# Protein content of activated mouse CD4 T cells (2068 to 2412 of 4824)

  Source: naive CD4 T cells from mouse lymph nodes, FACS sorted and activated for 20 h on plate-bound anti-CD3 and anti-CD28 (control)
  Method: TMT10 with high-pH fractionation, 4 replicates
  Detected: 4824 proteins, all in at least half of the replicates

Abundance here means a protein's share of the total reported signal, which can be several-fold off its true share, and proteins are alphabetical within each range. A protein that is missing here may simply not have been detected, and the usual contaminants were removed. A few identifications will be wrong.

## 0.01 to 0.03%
Aaas; Abraxas2; Abtb1; Acaa1a/Acaa1b; Acad8; Acadvl; Acsf2; Acsf3; Acsl3; Actl6a; Acy1; Ada; Adar; Adarb1; Adrm1; Aimp1; Aip; Aldh2; Alkbh5; Amfr; Anapc1; Anapc5; Ankle2; Ankrd11.
Ankzf1; Anp32e; Araf; Arglu1; Arid4b; Arl1; Arpc1a; Ascc2; Aspscr1; Atg7; Atp11c; Atp5pb; Atp5po; Babam1; Bles03; Bnip1; C2cd5; Camk4; Capns1; Ccdc88c; Ccnh; Cd3e; Cdc123; Cdc34.
Cdk5rap3; Cenpv; Cep57; Cers2; Cirbp; Cit; Clybl; Cnot7; Cntrl; Cog4; Cog5; Ctsb; Cwc15; Cybc1; Cyp2s1; Dbr1; Dcaf11; Dcaf5; Dcaf7; Dcakd; Ddx50; Dennd1c; Dera; Dglucy.
Dimt1; Dmap1; Dnajb12; Dnajb6; Dnajc17; Dvl2; Dync1i2; E2f4; Efhd2; Efr3a; Eif1a/Eif1ax; Emc8; Eml3; Ercc2; Exoc6; Exosc1; Exosc3; Eya3; Ezh1; Fbxo28; Fdft1; Fen1; Fkbp8; Focad.
Fyb1; Fyttd1; Galnt2; Galnt6; Gcat; Gcfc2; Get4; Ggnbp2; Gle1; Gpkow; Gpn3; Grwd1; Gsdmd; Gss; Gtf2e1; Hbs1l; Heatr3; Helz; Hexa; Hibch; Hif1an; Hip1r; Hnrnph1; Hpcal1/Hpca.
Hsd17b12; Ibtk; Ifi203; Ifih1; Igf1r; Ilf2; Inf2; Ints2; Ipcef1; Irf2bpl; Itga6; Itm2a; Itpk1; Itpr1; Kat6a; Katna1; Klf13; Kti12; Lactb; Lemd3; Leng8; Llgl1; Lrrc8c; Luc7l.
Ly75; Lyar; Maea; Magoh/Magohb; Man2c1; Manba; Mapk3; Marchf5; Mccc2; Mdc1; Mesd; Mfsd10; Mia2; Mier1; Mlec; Mlf2; Mmut; Mov10; Mphosph10; Mphosph8; Mrps21; Mrrf; Mtmr12; Mtpap.
Nacc1; Ndufa12; Ndufs5; Ndufs8; Nedd1; Nemp1; Nfatc1; Nfrkb; Nit1; Nmd3; Nmral1; Nmt1; Nop16; Nrbp1; Nrf1; Nsdhl; Nsmce2; Nubp1; Nubp2; Nudt21; Nudt3; Numb; Ogfr; Ola1.
Os9; Osbpl8; Pank4; Papolg; Parp14; Parp9; Parvg; Pcid2; Pdcd1; Pdcd10; Pdcd6; Pdlim2; Pebp1; Pgm3; Pgrmc2; Phc2; Phf1; Phf8; Phrf1; Pias1; Pitpnb; Pogz; Pola2; Polb.
Pold2; Polr1e; Polr2c; Polr3b; Ppfia2; Ppie; Ppp1r21; Ppp2r5c; Ppp4r3b; Prkar2a; Prpf39; Psd4; Psip1; Psmb3; Psmb9; Ptpa; Ptpra; Ptprcap; Pus3; Splicing factor C9orf78 homolog (Q3TQI7); UPF0488 protein C8orf33 homolog (Q3U6N9); Uncharacterized protein FLJ45252 homolog (Q6PIU9); Uncharacterized protein CXorf38 homolog (Q8C5K5); Rab3gap2.
Rad23b; Ralgapb; Rap2c; Rasgrp2; Rbfa; Rbm15b; Rcc1; Recql; Retreg3; Rexo4; Rhot1; Riok1; Rnaseh2a; Rpap1; Rpl17; Rprd2; Rrad; Rrp15; Rrp7a; Rrp8; Rsl1d1; Sap18; Sarnp; Scap.
Scyl2; Sec62; Serf2; Sfr1; Sh2d3c; Sigirr; Sigmar1; Sirt7; Slbp; Slc19a1; Slc1a5; Slc25a1; Slc25a20; Slc44a2; Slmap; Smarca2; Sms; Smyd2; Snx3; Snx5; Snx6; Spg7; Sptlc1; Srprb.
Ssr4; Stard3; Stk39; Stmn1; Sun1; Surf6; Syf2; Synrg; Tax1bp1; Terf1; Tiam1; Tipin; Tm9sf3; Tmed5; Tmem109; Tmem126a; Tmf1; Tmx1; Tmx2; Tnik; Tnip1; Toe1; Topbp1; Tpm1.
Tradd; Traf3ip3; Trappc5; Trmt5; Tsfm; Tsnax; Tssc4; Ttc39b; Ttf1; Tyw5; Uba5; Ubap2; Ubash3b; Ublcp1; Uck1; Uck2; Ugdh; Usp8; Utp18; Utp3; Vps13c; Vps16; Vps28; Vps4b.
Vps72; Vrk1; Washc4; Wiz; Ykt6; Ywhag; Zc3hc1; Znf706; Zyg11b.